== Drosophila melanogaster Src42A, Tyrosine-protein kinase Src42A ==

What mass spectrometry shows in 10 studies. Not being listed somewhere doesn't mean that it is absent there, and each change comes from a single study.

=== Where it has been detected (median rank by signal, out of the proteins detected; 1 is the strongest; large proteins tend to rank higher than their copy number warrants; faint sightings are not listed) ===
• prepupa	rank 1700 of 6900 (1 study)
• head	rank 1500 of 4600 (4 studies, 460 to 1800)
• midgut	rank 1200 of 1900 (2 studies, 910 to 1500)
• larva	rank 2200 of 5100 (2 studies, 1900 to 2400)
• testis	rank 2400 of 5700 (1 study)
• S2R+ cells	rank 2200 of 4200 (1 study)